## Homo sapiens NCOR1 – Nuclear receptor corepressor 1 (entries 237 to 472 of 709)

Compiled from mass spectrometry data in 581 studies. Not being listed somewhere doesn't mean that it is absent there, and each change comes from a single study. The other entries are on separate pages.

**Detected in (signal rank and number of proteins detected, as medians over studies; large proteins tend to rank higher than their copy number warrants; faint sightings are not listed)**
- kidney cortex; no. 3000 of 6200 (1 study)
- LNCaP cells; no. 3100 of 6700 (3 studies, 2800 to 4900)
- AML cells; no. 2900 of 5800 (4 studies, 500 to 3600)
- HSMM-C3 cells; no. 2500 of 4100 (1 study)
- HCT116 cells; no. 3400 of 7800 (4 studies, 2300 to 4900)
- OVCAR-3 cells; no. 3600 of 8700 (2 studies, 2800 to 4400)
- iPSC-derived myoblasts; no. 3000 of 5700 (1 study)
- interventricular septum; no. 2900 of 5400 (1 study)
- HPB-ALL cells; no. 2200 of 3200 (1 study)
- kidney tubules; no. 2800 of 5000 (1 study)
- OV81.2 cells; no. 3300 of 7200 (1 study)
- KARPAS-45 cells; no. 2300 of 3400 (1 study)
- pancreatic cancer cell lines; no. 2300 of 3500 (1 study)
- NB1 cells; no. 3600 of 8300 (2 studies, 2100 to 5000)
- transplanted colon organoids; no. 3200 of 6700 (1 study)
- THP-1 cells (Homo sapiens with Semliki Forest virus); no. 2800 of 4900 (1 study)
- T cells; no. 2900 of 5400 (1 study)
- peripheral blood leukocytes; no. 2500 of 4100 (1 study)
- cancer-associated fibroblasts; no. 3200 of 6700 (2 studies, 2500 to 4000)
- Caco-2 cells (Homo sapiens with Severe acute respiratory syndrome coronavirus 2); no. 2900 of 5200 (3 studies, 2500 to 3600)
- HFF-1 cells; no. 3400 of 7200 (2 studies, 1500 to 5200)
- pancreatic neuroendocrine neoplasm; no. 3300 of 7000 (1 study)
- bronchial epithelial cells (Homo sapiens with Severe acute respiratory syndrome-related coronavirus); no. 2900 of 5400 (1 study)
- SK-N-BE(2) cells; no. 3200 of 6600 (2 studies, 2200 to 4300)
- BeWo b30 cells; no. 2300 of 3300 (1 study)
- HFFF-TERT fibroblasts (Homo sapiens with human cytomegalovirus); no. 3100 of 5800 (1 study)
- colon; no. 2800 of 4800 (3 studies, 2700 to 4800)
- MDA-MB-231-LM2 cells; no. 3000 of 5600 (1 study)
- AsPC-1 cells; no. 3000 of 5300 (2 studies, 2700 to 3200)
- mobilized peripheral blood CD34+ cells; no. 3700 of 8300 (1 study)
- skin fibroblasts; no. 3300 of 6500 (2 studies, 1600 to 5000)
- bronchial epithelial cells; no. 3000 of 5500 (1 study)
- Burkitt lymphoma tumor; no. 2800 of 4900 (1 study)
- CD4+ CAR-T cells; no. 2900 of 5100 (1 study)
- A375R cells; no. 3100 of 5600 (1 study)
- tumor pericytes; no. 3000 of 5600 (1 study)
- SK-OV-3 cells; no. 2600 of 3900 (1 study)
- AC16 cells (Homo sapiens with Severe acute respiratory syndrome coronavirus 2); no. 2700 of 4400 (1 study)
- SeAx cells; no. 2400 of 3500 (1 study)
- intestinal epithelial cell monolayers; no. 3100 of 5500 (1 study)
- colon goblet cells; no. 3400 of 6800 (1 study)
- colorectal tumor; no. 3700 of 8000 (2 studies, 3300 to 4100)
- PSN1 cells; no. 3900 of 8900 (1 study)
- lung tumor; no. 3400 of 6600 (2 studies, 2100 to 4600)
- bronchial epithelial cells (Homo sapiens with Severe acute respiratory syndrome coronavirus 2); no. 3000 of 5400 (1 study)
- A375 cells; no. 3400 of 6800 (7 studies, 1400 to 4400)
- iPSC-derived cardiac cells; no. 3400 of 6800 (1 study)
- LM3 cells; no. 3000 of 5300 (1 study)
- HL-60 cells; no. 3200 of 5800 (2 studies, 3000 to 3300)
- granulosa cells; no. 2800 of 4600 (1 study)
- OE33 cells; no. 3100 of 5500 (1 study)
- gastric cancer cell lines; no. 3600 of 7500 (1 study)
- skeletal muscle; no. 3000 of 5100 (1 study)
- skin-derived mast cells; no. 2700 of 4100 (1 study)
- Ewing sarcoma xenograft tumors (Homo sapiens with Mus musculus); no. 3100 of 5600 (1 study)
- BJ-5ta cells; no. 3400 of 6400 (1 study)
- PC-3 cells; no. 3500 of 7000 (4 studies, 1000 to 4100)
- cultured cancer cells; no. 3900 of 8300 (1 study)
- DKFZ-BT40 cells; no. 3200 of 5600 (1 study)
- pelvis bone marrow; no. 3100 of 5500 (1 study)
- glioma stem cells; no. 3900 of 8500 (2 studies, 3900 to 4000)
- A431 cells; no. 3800 of 8000 (2 studies, 3300 to 4300)
- A-498 cells; no. 3700 of 7400 (1 study)
- RH36 cells; no. 2800 of 4300 (1 study)
- DLD-1 cells; no. 4100 of 8900 (3 studies, 2600 to 5600)
- neural progenitor cells; no. 3700 of 7300 (3 studies, 3600 to 5000)
- HepG2 cells; no. 3800 of 7800 (11 studies, middle half 3400 to 4600)
- cerebral organoids; no. 3800 of 7500 (3 studies, 3300 to 4200)
- A549 cells (Homo sapiens with Human adenovirus C serotype 5); no. 3200 of 5600 (1 study)
- enteroids; no. 3500 of 6300 (1 study)
- CD8+ CAR-T cells; no. 3500 of 6400 (1 study)
- cardiac organoids; no. 3600 of 6600 (1 study)
- K029A cells; no. 3600 of 6600 (1 study)
- mammary epithelial and breast cancer cell lines; no. 2900 of 4300 (1 study)
- VL-17A cells; no. 3400 of 6100 (1 study)
- skin tumor; no. 3500 of 6500 (1 study)
- MV4-11 cells; no. 3600 of 6700 (5 studies, 1700 to 3900)
- PNT1A cells; no. 3200 of 5300 (1 study)
- LPS141 cells; no. 4000 of 8200 (1 study)
- U251 cells; no. 3600 of 6600 (2 studies, 2300 to 4900)
- SNU-387 cells; no. 3500 of 6300 (2 studies, 1700 to 5300)
- blood neutrophils; no. 3100 of 5000 (1 study)
- T47D cells; no. 3400 of 5700 (4 studies, 2400 to 4000)
- HUVEC-CS cells; no. 3400 of 5900 (1 study)
- dental pulp stem cells; no. 3000 of 4400 (1 study)
- LS174T cells; no. 3500 of 6000 (1 study)
- HEK293 Flp-In cells; no. 4200 of 8400 (1 study)
- A549 cells (Homo sapiens with Influenza B virus); no. 3300 of 5300 (1 study)
- naive pluripotent stem cells; no. 3000 of 4300 (1 study)
- AMO-1 cells; no. 3300 of 5300 (1 study)
- foreskin fibroblasts; no. 3900 of 7200 (1 study)
- MRC-5 cells; no. 3500 of 5900 (1 study)
- leukemic stem/progenitor cells; no. 4100 of 7800 (1 study)
- Calu-3 cells (Homo sapiens with Severe acute respiratory syndrome coronavirus 2); no. 4000 of 7400 (3 studies, 3700 to 5300)
- induced pluripotent stem cells; no. 4100 of 7800 (11 studies, middle half 3600 to 5100)
- EA.hy926 cells; no. 4100 of 7900 (2 studies, 3800 to 4500)
- MRC-5 cells (Homo sapiens with Simian adenovirus Y25 with Severe acute respiratory syndrome coronavirus 2); no. 3600 of 5900 (1 study)
- pancreas; no. 3400 of 5400 (2 studies, 2800 to 4000)
- U-87 MG cells; no. 4200 of 7900 (2 studies, 3500 to 4800)
- H1299 cells; no. 4100 of 7500 (2 studies, 3500 to 4600)
- skull; no. 3400 of 5100 (1 study)
- MCF7 and T47D cells; no. 4100 of 7400 (1 study)
- HFFF2 cells (Homo sapiens with Human betaherpesvirus 5); no. 3900 of 6800 (1 study)
- SK-N-SH cells (Homo sapiens with Severe acute respiratory syndrome coronavirus 2); no. 3200 of 4600 (1 study)
- NCI-H660 cells; no. 4600 of 9500 (1 study)
- dermal fibroblasts; no. 3600 of 5900 (1 study)
- NT2-D1 cells; no. 3300 of 4800 (1 study)
- SK-MEL-2 cells; no. 4300 of 8000 (1 study)
- NALM-6 cells; no. 4300 of 8100 (1 study)
- vertebra; no. 3600 of 5700 (1 study)
- jejunal enteroids; no. 4000 of 6700 (1 study)
- SK-MEL-147 cells; no. 4300 of 8000 (1 study)
- iPSC-derived microglia; no. 3900 of 6500 (1 study)
- vertebra bone marrow; no. 3600 of 5400 (1 study)
- induced hepatocytes; no. 3700 of 5900 (1 study)
- HPNE cells; no. 3400 of 4900 (1 study)
- liver; no. 3800 of 6000 (4 studies, 3300 to 4900)
- articular chondrocytes; no. 4200 of 7200 (1 study)
- BLM cells; no. 4300 of 7700 (1 study)
- monocyte-derived macrophages; no. 3700 of 5700 (1 study)
- mammary xenograft tumor (Homo sapiens with Mus musculus); no. 4500 of 8100 (1 study)
- UM-UC-3 cells; no. 3600 of 5200 (1 study)
- dermal microvascular endothelial cells; no. 4100 of 6700 (2 studies, 3300 to 4800)
- HFFF2 cells; no. 4100 of 6700 (1 study)
- mesangial cells; no. 4100 of 6800 (1 study)
- RPMI-8226 cells; no. 3900 of 6200 (2 studies, 2800 to 5000)
- melanoma; no. 4300 of 7400 (2 studies, 4200 to 4400)
- iPSC-derived neurons; no. 4100 of 6800 (4 studies, 2600 to 4500)
- lymphoma cell lines; no. 4800 of 9100 (1 study)
- RD cells; no. 4400 of 7700 (2 studies, 3500 to 5400)
- pleura; no. 3700 of 5500 (1 study)
- neural stem cells; no. 4600 of 8400 (2 studies, 4400 to 4800)
- Calu-3 cells; no. 4300 of 7400 (2 studies, 3400 to 5200)
- cervical squamous cell carcinoma cells; no. 4000 of 6300 (1 study)
- fibroblasts (Homo sapiens with human cytomegalovirus); no. 4100 of 6600 (1 study)
- SCaBER cells; no. 3700 of 5400 (1 study)
- neurons; no. 3900 of 5800 (1 study)
- OV231 cells; no. 4300 of 7200 (1 study)
- colorectal cancer organoids; no. 4000 of 6300 (2 studies, 3600 to 4500)
- NCI-H292 cells; no. 3900 of 6000 (1 study)
- patient-derived tumoroids; no. 4200 of 6600 (1 study)
- HT-29 cells; no. 4900 of 9100 (3 studies, 1700 to 5000)
- low-grade serous ovarian carcinoma cell lines; no. 3800 of 5500 (1 study)
- iPSC-derived endothelial cells; no. 4200 of 6700 (1 study)
- double-positive cells; no. 3900 of 5800 (1 study)
- HEL cells; no. 3800 of 5500 (1 study)
- DKFZ-BT66 cells; no. 4000 of 5700 (1 study)
- WM239A cells; no. 4400 of 7200 (1 study)
- MCF10A cells; no. 4500 of 7200 (5 studies, 2800 to 5400)
- testis; no. 4000 of 5700 (1 study)
- jejunal enterocytes; no. 4100 of 6200 (1 study)
- metastatic pancreatic ductal adenocarcinoma tumor; no. 4400 of 7000 (1 study)
- cholangiocytes; no. 4600 of 7500 (1 study)
- PEO1 cells; no. 4200 of 6300 (1 study)
- SaOS-2 cells; no. 4500 of 7000 (1 study)
- A2780 cells; no. 4700 of 7600 (2 studies, 4600 to 4700)
- EBC-1 cells; no. 4500 of 7100 (1 study)
- Flp-In 293 cells; no. 4700 of 7700 (1 study)
- GAMG cells; no. 4500 of 7000 (2 studies, 4400 to 4600)
- cultured adipocytes; no. 4200 of 6000 (1 study)
- PANC-1 cells; no. 4600 of 7200 (4 studies, 1900 to 5600)
- valve interstitial cells; no. 4700 of 7600 (1 study)
- organotypic epidermis; no. 4400 of 6700 (1 study)
- retinal pigment epithelium; no. 4600 of 7100 (1 study)
- umbilical vein endothelial cells; no. 4400 of 6500 (1 study)
- jejunal mucosa; no. 4400 of 6400 (1 study)
- liver sinusoidal endothelial cells; no. 4600 of 6800 (1 study)
- MEG-01 cells; no. 4700 of 7300 (2 studies, 4500 to 5000)
- RKO cells; no. 4800 of 7000 (1 study)
- MFM223 and MDA-MB-231 cells; no. 4700 of 6900 (1 study)
- prostate cancer organoids; no. 4800 of 7100 (1 study)
- HUVEC; no. 5400 of 8900 (2 studies, 5200 to 5700)
- brain endothelial cells; no. 5300 of 8500 (1 study)
- synovial membrane; no. 4900 of 7000 (1 study)
- BE(2)-C cells; no. 5000 of 7400 (1 study)
- aortic endothelial cells; no. 5400 of 8600 (1 study)
- SW1463 cells; no. 5600 of 8600 (1 study)
- iPSC-derived dopaminergic neurons; no. 5700 of 8800 (1 study)
- Merkel cell carcinoma xenograft tumor (Homo sapiens with Mus musculus); no. 6300 of 11000 (1 study)
- kidney endothelial cells; no. 5700 of 8500 (1 study)
- lung endothelial cells; no. 5700 of 8500 (1 study)
- liver endothelial cells; no. 5800 of 8400 (1 study)
- endothelial colony forming cells; no. 5800 of 8300 (1 study)
- prefrontal cortex; no. 5900 of 8500 (1 study)

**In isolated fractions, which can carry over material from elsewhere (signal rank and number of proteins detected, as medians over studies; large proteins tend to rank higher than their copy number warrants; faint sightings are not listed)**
- fibroblasts, nucleus (Homo sapiens with Murine respirovirus); no. 670 of 6600 (1 study)
- fibroblasts, nucleus; no. 670 of 6600 (1 study)
- MDA-MB-231 cells, mitochondria; no. 450 of 2100 (1 study)
- coronary artery endothelial cells, nucleus; no. 350 of 1200 (1 study)
- MCF-12F cells, mitochondria; no. 470 of 2100 (1 study)
- Huh7 cells, nucleus; no. 690 of 4200 (1 study)
- HEK293 cells, chromatin; no. 1200 of 4500 (1 study)
- HEK293F cells, nucleus; no. 1400 of 5100 (1 study)
- Huh7 cells, cytoplasm; no. 1700 of 5700 (1 study)
- engineered vascular tissue, ECM-enriched extract (guanidine); no. 2200 of 7800 (1 study)

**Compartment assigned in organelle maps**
- nucleus; U2OS cells, NCI-H1568 cells, NCI-H1975 cells, NCI-H2009 cells, NCI-H727 cells, Flp-In 293 cells, SGBS preadipocytes, CFBE41o- cells

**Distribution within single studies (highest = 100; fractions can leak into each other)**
- MDA-MB-453 cells 100, HCC1599 cells 74, HCC1937 cells 72, SUM185PE cells 70, down to HCC2157 cells 48
- HT-29 cells 100, induced pluripotent stem cells 58, RKO cells 20
- OCI-AML2 cells 100, RS4;11 cells 95, OCI-AML5 cells 88, PL-21 cells 83, down to HL-60 cells 26
- COG-LL-402h cells 100, SUP-B15 cells 77, ALL-SIL cells 72, P30-OHKUBO cells 70, down to RCH-ACV cells 13
- KYSE-270 cells 100, TT cells 86, SU.86.86 cells 68, COR-L24 cells 49
- Jurkat cells 100, HEK293T cells 64, CAL-33 cells 63, SK-N-AS cells 37
- RPE1 cells 100, U2OS cells 70, HEK293T cells 70, HCT116 cells 47
- SNU-182 cells 100, HuH-1 cells 56, Huh7 cells 55, Hep3B cells 53, down to PLC/PRF/5 cells 17
- NCI-H1975 cells 100, Jurkat cells 78, NCI-H2030 cells 77, K562 cells 69, down to BLM cells 42
- PANC-1 cells 100, SW1990 cells 85, MIA PaCa-2 cells 75, Panc 10.05 cells 60, down to AsPC-1 cells 47
- GIN31 cells 100, GIN8 cells 78, GIN28 cells 10
- fractions of neural stem cells: nucleus 100, whole 54, cytosol 49
- fractions of HEK293T cells: whole 100, microsomes 72, REEP5-positive ER membrane vesicles 51

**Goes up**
- HIV-1 and SARS-CoV-2 co-infection vs mock — primary human brain astrocytes cultured from healthy cortical tissue — 1.3-fold (n=3)
- embryoid bodies vs iPSCs — embryoid bodies differentiated from human hi12 iPSCs vs human hi12 induced pluripotent stem cells — 1.5-fold (n=3)
- embryoid body differentiation vs undifferentiated stem cells — embryoid bodies differentiated from human H9 embryonic stem cells vs human H9 embryonic stem cells — 1.4-fold (n=3)
- embryoid body differentiation vs undifferentiated stem cells — embryoid bodies differentiated from human HS980 embryonic stem cells vs human HS980 embryonic stem cells — 1.5-fold (n=3)
- auxin-induced UPF1 depletion (12 h) vs DMSO — human HCT116 cells with auxin-inducible degron-tagged UPF1 — 2.2-fold (n=3)
- auxin-induced UPF1 depletion (15 h) vs DMSO — human HCT116 cells with auxin-inducible degron-tagged UPF1 — 2.1-fold (n=5)
- auxin-induced UPF1 depletion (18 h) vs DMSO — human HCT116 cells with auxin-inducible degron-tagged UPF1 — 2.1-fold (n=5)
- auxin-induced UPF1 depletion (24 h) vs DMSO — human HCT116 cells with auxin-inducible degron-tagged UPF1 — 3.2-fold (n=4)
- heat shock vs control — crude chromatin fraction of human HEK293 cells — 2.8-fold (n=3)
- heat shock followed by recovery vs control — crude chromatin fraction of human HEK293 cells — 2-fold (n=3)
- chronic heat stress 39 °C for 1 day vs 37 °C, wild type — human HEK293T cells — 1.5-fold (n=3)
- Ngn2-induced neurons (18 days) vs hiPSCs — human hiPSC-derived Ngn2-induced neurons vs human hiPSCs — 2-fold (n=2)
- day 7 of differentiation vs day 0 iPSCs — human Ff-I01 iPSCs differentiated into hepatocyte-like cells in 2D culture — 1.6-fold (n=3)
- day 11 of differentiation vs day 0 iPSCs — human Ff-I01 iPSCs differentiated into hepatocyte-like cells in 2D culture — 1.4-fold (n=3)
- day 13 of differentiation vs day 0 iPSCs — human Ff-I01 iPSCs differentiated into hepatocyte-like cells in 2D culture — 1.3-fold (n=3)
- 4 days vs 0 min of differentiation — human pluripotent stem cells differentiating into cerebral organoids — 1.3-fold (n=4)
- 8 days vs 0 min of differentiation — human pluripotent stem cells differentiating into cerebral organoids — 1.4-fold (n=4)
- early-onset Alzheimer's disease vs age-matched cognitively unimpaired younger controls — post-mortem middle temporal lobe grey matter from human donors — 3.6-fold (n=11)
- late-onset Alzheimer's disease vs age-matched cognitively unimpaired older controls — post-mortem middle temporal lobe grey matter from human donors — 2.8-fold (n=31)
- MS chronic inactive lesion vs control white matter — laser-microdissected formalin-fixed post-mortem human brain tissue — 5.9-fold (n=3)

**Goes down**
- long-term zinc treatment vs untreated — human 22Rv1 prostate cancer cells — 1.9-fold (n=3)
- PeS-9 (4 µM, 48 h) vs DMSO vehicle — human 22Rv1 prostate cancer cells — 2-fold (n=3)
- bleomycin (60 ug/mL, 72 h) vs DMSO control — human A549 lung adenocarcinoma cells — 1.8-fold (n=5)
- EBV infection (2 days) vs uninfected — primary B cells isolated from human peripheral blood and cultured — 1.3-fold (n=3)
- EBV infection (4 days) vs uninfected — primary B cells isolated from human peripheral blood and cultured — 2-fold (n=3)
- EBV infection (7 days) vs uninfected — primary B cells isolated from human peripheral blood and cultured — 1.9-fold (n=3)
- EBV infection (14 days) vs uninfected — primary B cells isolated from human peripheral blood and cultured — 2-fold (n=3)